== SHexCer 24:0 ==

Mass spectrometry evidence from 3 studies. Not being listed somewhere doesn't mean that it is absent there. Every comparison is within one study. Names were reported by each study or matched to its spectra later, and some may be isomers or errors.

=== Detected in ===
epididymal adipose tissue (Mus musculus)	1 study
cerebral cortex (Mus musculus)	1 study
skeletal muscle (Mus musculus)	1 study
entorhinal cortex (Mus musculus)	1 study
primary visual cortex (Mus musculus)	1 study

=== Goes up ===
aged (112 weeks) vs young (8 weeks), in femoral muscle of male C57BL/6J mice: 2.6× (n=5)

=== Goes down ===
aged (112 weeks) vs young (8 weeks), in cerebral cortex of male C57BL/6J mice: 1.8× (n=5)